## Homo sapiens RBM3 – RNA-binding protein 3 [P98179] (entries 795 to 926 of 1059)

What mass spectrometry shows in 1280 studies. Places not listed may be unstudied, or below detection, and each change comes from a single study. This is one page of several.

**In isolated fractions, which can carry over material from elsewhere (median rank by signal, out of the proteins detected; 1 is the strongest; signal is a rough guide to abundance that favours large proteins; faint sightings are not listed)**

* ASC52telo cells, extracellular vesicles | rank 820 of 3700 (1 study)
* glioblastoma cells, mitochondria-associated membranes | rank 1200 of 7500 (1 study)
* HCT116 cells, cytoplasm | rank 780 of 3200 (1 study)
* MDS-L cells, nucleus | rank 710 of 2400 (1 study)
* BEAS-2B cells, cytoplasm | rank 910 of 3800 (1 study)
* HEK293T cells, mitochondria | rank 770 of 2700 (1 study)
* PANC-1 cells, culture medium | rank 810 of 2800 (1 study)
* neuroblastoma xenograft, plasma membrane | rank 1000 of 4400 (1 study)
* HCT116 cells, membranes | rank 970 of 3800 (1 study)
* fibroblasts, mitochondria-enriched membranes | rank 880 of 3100 (1 study)
* kidney organoids, cellular fraction | rank 1000 of 4100 (1 study)
* NLF cells, plasma membrane | rank 1100 of 4300 (1 study)
* virions (Zaire ebolavirus with Homo sapiens) | rank 950 of 3300 (1 study)
* HEK293T cells, microsomes | rank 1300 of 6400 (1 study)
* rhabdomyosarcoma cells, membranes | rank 1300 of 4500 (1 study)
* iPSC-derived cardiac fibroblast matrix, decellularized extracellular matrix | rank 1500 of 5700 (1 study)
* LAPC-4 cells, extracellular vesicles | rank 1600 of 5600 (1 study)

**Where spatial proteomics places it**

* nucleus | U2OS cells, NCI-H1975 cells, NCI-H2009 cells, NCI-H727 cells, HEK293 cells, THP-1 cells, iNeurons, CFBE41o- cells
* high-density nucleosol, including ribosome | HCC827 cells, NCI-H322 cells, U251 cells

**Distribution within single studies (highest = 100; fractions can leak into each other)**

* LCC2 cells 100, BT-549 cells 76, HCC1187 cells 73, SK-BR-3 cells 63, down to HCC70 cells 36
* MDA-MB-453 cells 100, MDA-MB-231 cells 90, BT-549 cells 90, HCC2157 cells 86, down to HCC1599 cells 41
* neural progenitor cells 100, cortical neurons 55, induced pluripotent stem cells 32
* foreskin fibroblasts 100, embryoid bodies 85, induced pluripotent stem cells 54
* HT-29 cells 100, induced pluripotent stem cells 55, RKO cells 53
* ECRF24 cells 100, Caki-2 cells 72, Caki-1 cells 54, ACHN cells 47, down to A-498 cells 44
* RS4;11 cells 100, PL-21 cells 73, EOL-1 cells 72, MM6 cells 70, down to HEL92.1.7 cells 12
* SH-4 cells 100, RPMI-7951 cells 51, SK-MEL-1 cells 28, G-361 cells 25, down to A375 cells 8
* COR-L24 cells 100, KYSE-270 cells 90, TT cells 76, SU.86.86 cells 43
* PNT2 cells membranes 100, SK-BR-3 cells membranes 91
* MKN cells 100, NUGC cells 11
* Jurkat cells 100, HEK293T cells 80, SK-N-AS cells 38, CAL-33 cells 32
* Huh7 cells 100, HuH-1 cells 93, HLF cells 80, PLC/PRF/5 cells 69, down to Hep3B cells 18
* NCI-H1975 cells 100, NCI-H2030 cells 67, SK-MEL-147 cells 59, K562 cells 56, down to MCF7 cells 31
* PANC-1 cells 100, MIA PaCa-2 cells 81, HPAC cells 67, Panc 10.05 cells 41, down to SW1990 cells 16
* A549 cells 100, HEK293 cells 73, GAMG cells 38, MCF7 cells 36, down to RKO cells 1
* Huh7 cells 100, HuH-1 cells 94, HLF cells 80, PLC/PRF/5 cells 69, down to Hep3B cells 18
* SH-SY5Y cells 100, NLF cells 79, NBL-S cells 50
* PANC-1 and stellate cell co-culture 100, PANC-1 cells 86, pancreatic stellate cells 36
* PANC-1 and stellate cell co-culture 100, PANC-1 cells 74, pancreatic stellate cells 11
* SK-OV-3 cells 100, ES-2 cells 78, OVSAHO cells 77, A2780 cells 64, down to CaOV3 cells 29
* fractions of neural stem cells: nucleus 100, whole 38, cytosol 30
* NOMO-1 cells 100, MOLM-16 cells 58, K562 cells 40
* BT-549 cells 100, MDA-MB-231 cells 86, MCF10A cells 25
* fractions of HEK293T cells: microsomes 100, whole 79, REEP5-positive ER membrane vesicles 33

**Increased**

* PTGES3 CRISPRi knockdown vs control sgRNA [human 22Rv1 prostate cancer cells expressing CRISPRi]: 1.6× (n=3)
* CR-1-31-B (10 nM, 36 h) vs DMSO [human A375 melanoma cells]: 2.8× (n=4)
* CR-1-31-B (10 nM, 36 h) vs DMSO [BRAF-inhibitor-resistant human A375R melanoma cells selected with PLX4032]: 1.6× (n=4)
* BRAF-inhibitor-resistant A375R vs parental A375, both DMSO-treated [BRAF-inhibitor-resistant human A375R melanoma cells selected with PLX4032 vs human A375 melanoma cells]: 1.8× (n=4)
* influenza A virus infection (18 h) vs mock [human A549 cells]: 2× (n=3)
* doxycycline-induced EWSR1-FLI1 knockdown vs untreated [human A673 Ewing sarcoma cells with doxycycline-inducible EWSR1-FLI1 shRNA]: 2.1× (n=3)
* SARS-CoV-2 infection vs mock [primary human brain astrocytes cultured from healthy cortical tissue]: 1.4× (n=3)
* HIV-1 and SARS-CoV-2 co-infection vs mock [primary human brain astrocytes cultured from healthy cortical tissue]: 1.5× (n=3)
* EBV infection (2 days) vs uninfected [primary B cells isolated from human peripheral blood and cultured]: 1.6× (n=3)
* 50 µM morphine (24 h) vs untreated [extracellular vesicles released by primary human brain microvascular endothelial cells grown in culture]: 1.7× (n=3)
* BT-549 triple-negative breast cancer cells vs non-tumorigenic MCF-10A cells [human BT-549 breast cancer cells vs human MCF-10A breast epithelial cells]: 4.1× (n=9)
* 48 h after BCR stimulation vs before stimulation [primary chronic lymphocytic leukemia B cells from peripheral blood of patients, cultured ex vivo]: 1.7× (n=6)
* colorectal cancer tumor vs adjacent normal tissue [colon tissue from colorectal cancer patients]: 1.6× (n=45)
* 1% O2 vs 20% O2 for 7 days [primary human coronary artery endothelial cells cultured for 7 days]: 1.9× (n=5)
* embryoid bodies vs iPSCs [embryoid bodies differentiated from human hi12 iPSCs vs human hi12 induced pluripotent stem cells]: 1.5× (n=3)
* STIL vs FOXJ1-negative epithelium [laser-microdissected epithelial cells from human fallopian tube lesions and high-grade serous carcinoma]: 1.7× (n=8)
* YME1L siRNA vs control siRNA, in wild type [mitochondria isolated from human HEK293 cells]: 1.9× (n=3)
* ATPAF1, ATPAF2 and FMC1 triple knockout vs wild type [mitoplasts from human HEK293 cells]: 2.9× (n=2)
* serum-free substitute vs fetal bovine serum at seeding, 2 weeks culture [3D spheroids of primary human hepatocytes]: quantified only in Serum-free week 2 (n=4)
* oleic and palmitic acid (7 days) vs no fatty acids [3D spheroids of human HepG2/C3A hepatocyte cells grown in rotary bioreactors for 21 days]: 2.1× (n=3)
* day 6 vs day 0 of neuronal differentiation [H9 human embryonic stem cells differentiating into induced neurons by NGN2 induction]: 1.5× (n=2)
* day 8 vs day 0 of neuronal differentiation [H9 human embryonic stem cells differentiating into induced neurons by NGN2 induction]: 1.7× (n=2)
* day 10 vs day 0 of neuronal differentiation [H9 human embryonic stem cells differentiating into induced neurons by NGN2 induction]: 1.6× (n=2)
* day 1 vs day 0 of doxycycline-induced NGN3 differentiation [human NGN3-inducible iPSC-derived neurons (NGN3m line) differentiated in culture]: 1.6× (n=3)
* day 3 vs day 0 of doxycycline-induced NGN3 differentiation [human NGN3-inducible iPSC-derived neurons (NGN3m line) differentiated in culture]: 2.4× (n=3)
* day 5 vs day 0 of doxycycline-induced NGN3 differentiation [human NGN3-inducible iPSC-derived neurons (NGN3m line) differentiated in culture]: 3.3× (n=3)
* day 4 of differentiation vs day 0 iPSCs [human Ff-I01 iPSCs differentiated into hepatocyte-like cells in 2D culture]: 1.5× (n=2)
* day 7 of differentiation vs day 0 iPSCs [human Ff-I01 iPSCs differentiated into hepatocyte-like cells in 2D culture]: 1.5× (n=3)
* day 11 of differentiation vs day 0 iPSCs [human Ff-I01 iPSCs differentiated into hepatocyte-like cells in 2D culture]: 1.5× (n=3)
* day 13 of differentiation vs day 0 iPSCs [human Ff-I01 iPSCs differentiated into hepatocyte-like cells in 2D culture]: 2.5× (n=3); this study has 2 more such comparisons
* hepatocellular carcinoma tumor vs adjacent non-tumor tissue [liver tissue from patients with hepatocellular carcinoma]: 2.5× (n=124)
* hepatocellular carcinoma tumor vs matched adjacent non-tumor tissue [liver tissue of hepatocellular carcinoma patients]: 2.4× (n=8)
* lymphocyte-rich hepatocellular carcinoma vs adjacent normal tissue [formalin-fixed paraffin-embedded liver tissue from patients with hepatocellular carcinoma]: 5.6× (n=13)
* human plasma-like medium vs conventional DMEM, both in 2D culture [human MCF-7 breast cancer cells]: 1.7× (n=4)
* BMH-21 (18 h) vs untreated [human MDA-MB-231 breast cancer cells]: 1.5× (n=5)
* MDA-MB-231 triple-negative breast cancer cells vs non-tumorigenic MCF-10A cells [human MDA-MB-231 breast cancer cells vs human MCF-10A breast epithelial cells]: 3.4× (n=9)
* radioresistant vs parental (radiosensitive) [human MDA-MB-231 triple-negative breast cancer cells]: 1.6× (n=3)
* formalin-fixed paraffin-embedded vs fresh frozen preservation [WHO grade I meningioma tumour tissue from patients]: 3× (n=8)
* baicalein vs control, both stimulated with TGF-β1 [human MRC-5 lung fibroblast cells]: 1.8× (n=3)
* CAF-induced MDSC vs immature dendritic cells [monocyte-derived myeloid cells from healthy human blood donors]: 1.6× (n=3)
* IGF1 supplementation vs none, day 5 of differentiation [primary human myotubes differentiated in culture from skeletal muscle myoblasts in serum-free medium]: 2× (n=4)
* neural progenitor cells vs pluripotent stem cells [neural progenitor cells differentiated from human induced pluripotent stem cells vs human induced pluripotent stem cells]: 3.2× (n=6)
* day 21 neural stem cells vs day 0 iPSCs [3D neural stem cell spheroids derived from human SBAD2 iPSCs by neural induction vs human SBAD2 induced pluripotent stem cells]: 1.6× (n=5)
* PC3 prostate cancer cells vs benign RWPE-1 cells, both in MEM [human PC3 prostate cancer cells vs human RWPE-1 benign prostate epithelial cells]: 1.7× (n=3)
* cisplatin-induced drug-resistant cells vs parental [single human PC3 prostate cancer cells]: 3.3× (n=72)
* signet ring carcinoma cells vs non-cancerous epithelial cells [laser-microdissected cells from formalin-fixed prostate tissue of a patient with signet ring cell carcinoma]: 1.7× (n=3)
* 12 h after enzymatic dissociation vs undissociated monolayer [human induced pluripotent stem cell-derived retinal pigment epithelium monolayers]: 1.3× (n=3)
* 48 h after enzymatic dissociation vs undissociated monolayer [human induced pluripotent stem cell-derived retinal pigment epithelium monolayers]: 1.4× (n=3)
* VZV infection (22 h) vs uninfected [human SK-N-BE2 neuroblastoma cells]: 2.3× (n=4)
* VZV infection (30 h) vs uninfected [human SK-N-BE2 neuroblastoma cells]: 2.3× (n=4)
* SW620 vs SW480 cells [human SW620 colorectal adenocarcinoma cells vs human SW480 colorectal adenocarcinoma cells]: 1.7× (n=3)
* doxycycline-induced EWSR1-FLI1 knockdown vs untreated [human TC-32 Ewing sarcoma cells with doxycycline-inducible EWSR1-FLI1 shRNA]: 1.6× (n=3)
* PMA (24 h) vs untreated, in CAPN2 knockout cells [human CAPN2-knockout THP-1 cells]: 3.2× (n=4)
* M2-like polarization (IL-4 + IL-13) vs M0 macrophages [PMA-differentiated human THP-1 macrophages]: 2.2× (n=3)
* 32 °C vs 37 °C in non-silencing control cells [human U-2 OS osteosarcoma cells]: 4.4× (n=4)
* 32 °C vs 37 °C in CPSF6 knockdown cells [human U-2 OS osteosarcoma cells]: 7× (n=4)
* IFN-γ (24 h) vs untreated control at 24 h [human U-2 OS osteosarcoma cells]: 2.2× (n=3)
* TBXT-inhibiting DARPin D4 vs control DARPin E3_5, both with non-targeting sgRNA [human UM-Chor1 chordoma cells expressing Cas9]: 1.7× (n=3)

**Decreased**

* PeS-9 (4 µM, 48 h) vs DMSO vehicle [human 22Rv1 prostate cancer cells]: 2.6× (n=3)
* dBET6-resistant vs parental [human A1847 ovarian cancer cells]: 3.4× (n=4)
* thalidomide-degrader-resistant vs parental [human A1847 ovarian cancer cells]: 1.5× (n=4)
* adipogenic differentiation (14 days) vs undifferentiated [human bone marrow-derived mesenchymal stromal cells expanded in culture]: 4.2× (n=5)
* prototypic OROV BeAn infection vs mock [brain organoids derived from human induced pluripotent stem cells]: 4.8× (n=3)
* novel reassortant OROV infection vs mock [brain organoids derived from human induced pluripotent stem cells]: 3.2× (n=3)
* ancestral SARS-CoV-2 (7 days) vs UV-inactivated ancestral virus [human Calu-3 lung adenocarcinoma cells]: 1.5× (n=3)
* ancestral SARS-CoV-2 (7 days) vs not infected [human Calu-3 lung adenocarcinoma cells]: 1.6× (n=3)
* alpha variant SARS-CoV-2 (7 days) vs not infected [human Calu-3 lung adenocarcinoma cells]: 1.8× (n=3)
* TWS119 (7 µmol/L) vs DMSO [chronically stimulated human primary CD8+ T cells expanded in culture]: 2.8× (n=3)
* day 70 vs day 0 of differentiation [human cerebral organoids derived from stem cells]: 1.4× (n=4)
* day 120 vs day 0 of differentiation [human cerebral organoids derived from stem cells]: 2× (n=4)
* doxycycline-induced EWSR1-ERG knockdown vs untreated [human CHLA-25 Ewing sarcoma cells with doxycycline-inducible EWSR1-ERG shRNA]: 1.6× (n=3)
* cortical organoids (IDMA medium) vs undifferentiated iPSCs [10-week cortical organoids differentiated from human induced pluripotent stem cells vs human induced pluripotent stem cells (UCLiOO017-A-1 line)]: 2.9× (n=3)
* cortical organoids (BrainPhys medium) vs undifferentiated iPSCs [10-week cortical organoids differentiated from human induced pluripotent stem cells vs human induced pluripotent stem cells (UCLiOO017-A-1 line)]: 12× (n=3)
* conversion into adipocyte-like cells vs non-converted fibroblasts [normal human dermal fibroblasts cultured in vitro]: 2.7× (n=6)
* 14 days of differentiation (PBS) vs undifferentiated [human neural stem cells differentiated in culture for 14 days vs human neural stem cells in culture]: 2× (n=3)
* rosiglitazone vs solvent control [adipocytes differentiated in culture from stromal vascular fraction cells of human subcutaneous adipose tissue]: 2× (n=7)
* Barrett's esophagus vs normal esophagus [esophageal biopsies from humans]: 2.8× (n=5)
* HSV-1 infection 36 h vs 0 h [human gingival fibroblasts cultured in vitro]: 1.7× (n=3)
* HSV-1 infection 48 h vs 0 h [human gingival fibroblasts cultured in vitro]: 2.5× (n=3)
* HSV-1 infection 72 h vs 0 h [human gingival fibroblasts cultured in vitro]: 3.1× (n=3)
* 5 µM FRB44 vs untreated [patient-derived GNS166 glioma stem cells cultured as adherent neural stem cell cultures]: 3× (n=4)
* 5 µM FRB56 vs untreated [patient-derived GNS166 glioma stem cells cultured as adherent neural stem cell cultures]: 2.6× (n=4)
* gefitinib-resistant HCC827/GR vs parental HCC827 [human HCC827 lung adenocarcinoma cells]: 3.1× (n=3)
* 20 µM berberine vs DMSO control [human HCT116 colon cancer cells]: 2.3× (n=3, technical repeats)
* GTPBP8 knockout vs wild type [mitochondria isolated from human HEK293 cells]: 9.3× (n=3)
* COX6B1 knockout vs wild type [human HEK293 cells]: 1.8× (n=3)
* hypoxia (1% O2, 1 week) vs normoxia (21% O2) [human HEK293 wild-type cells]: 2.9× (n=3)
* doxycycline-induced SPG7 E409Q vs uninduced (DMSO) [human HEK cells with inducible His-tagged SPG7]: 1.6× (n=5)